# Metabolites in heart tissue of sedentary adult female F344 rats

Hearts were taken from six-month-old female Fischer 344 rats kept as sedentary controls in an eight-week treadmill endurance training study. Five days a week these controls spent 15 minutes in a treadmill lane that did not move. The frozen hearts were ground to a powder and extracted. Small molecules were measured by reversed-phase liquid chromatography–mass spectrometry in positive ion mode.

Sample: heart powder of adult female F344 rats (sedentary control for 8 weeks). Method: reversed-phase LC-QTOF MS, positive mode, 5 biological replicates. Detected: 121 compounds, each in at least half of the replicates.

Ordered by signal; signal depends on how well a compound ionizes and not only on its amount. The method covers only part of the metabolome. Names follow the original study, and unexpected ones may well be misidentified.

1. CAR 18:1
2. LPC 16:0
3. LPC 20:4
4. CAR 18:0
5. Leu-Pro
6. CAR 16:0
7. Ile-Pro
8. CAR 16:1
9. LPC 18:2
10. CAR 14:0
11. CAR 18:2
12. PC 34:1
13. CAR 14:1
14. Creatine
15. PC 38:6
16. CAR 16:2
17. LPC 20:3
18. LPC 18:1
19. CAR 2:0
20. CAR 12:0
21. PC 32:0
22. PC 36:3
23. DG 36:3
24. PC 36:2
25. PC 40:6
26. PC 34:2
27. DG 34:2
28. DG 34:1
29. CAR 14:2
30. MG 18:1
31. Deoxyguanosine
32. PC 36:4
33. Pantothenic acid
34. Nicotinamide
35. PC 34:4
36. SM 36:1;O2
37. CAR 3:0
38. SM 34:2;O2
39. CAR 10:0
40. LPC 17:0
41. Carnitine
42. CAR 4:0
43. CAR 4:0;OH
44. MG 16:0
45. SM 38:1;O2
46. PC 40:8
47. PC 32:1
48. SM 40:1;O2
49. CAR 12:1
50. SM 36:2;O2
51. CAR 5:0;OH
52. SM 42:2;O2
53. CAR 20:0
54. CAR 16:3
55. CAR 8:0
56. CAR 5:0
57. PC 32:2
58. Hypoxanthine
59. CAR 6:0
60. DG 18:1_18:1
61. PC 34:3
62. PC 30:0
63. 5'-Methylthioadenosine
64. LPC 16:1
65. SM 42:1;O2
66. Uric acid
67. Spermine
68. Phenylalanine
69. DG 32:0
70. Valine
71. Tryptophan
72. LPE 18:0
73. Glutamine
74. LPC 15:0
75. Choline
76. Leucine or Isoleucine
77. Sphingosine
78. LPC 20:0
79. LPC 14:0
80. SM 32:1;O2
81. Leucine
82. PC 35:3
83. CAR 10:1
84. Sphingosine 1-phosphate
85. Spermidine
86. Guanine
87. GMP
88. CAR 10:0;OH
89. CAR 8:0;OH
90. LPE 18:2
91. MG 14:0
92. PC 33:2
93. Sphinganine
94. Proline
95. Citric acid
96. Glycerophosphocholine
97. alpha-Tocopherol
98. gamma-Glutamylisoleucine
99. gamma-Glutamylleucine
100. Pyroglutamic acid
101. DG 32:1
102. Isoleucine
103. Methionine
104. CAR 5:1
105. CAR 11:0
106. FA 18:2
107. Indole-3-propionic acid
108. N-Acetylneuraminic acid
109. CAR 8:1
110. Glucose
111. Pro-Phe
112. Glu-Phe
113. SM 35:1;O2
114. Ile-Val
115. Cytidine
116. gamma-Glutamyltyrosine
117. Biliverdin
118. Lysine
119. CAR 9:0
120. Kynurenine
121. 5-Hydroxytryptophan

Long-chain acylcarnitines such as CAR 18:1, CAR 18:0 and CAR 16:0 rank near the top, together with lysophosphatidylcholines and creatine. Acylcarnitines carry fatty acids into mitochondria, and fatty acid oxidation is the heart's main fuel. Heart tissue holds blood, so some of the lipids, especially lysophosphatidylcholines, may partly come from plasma.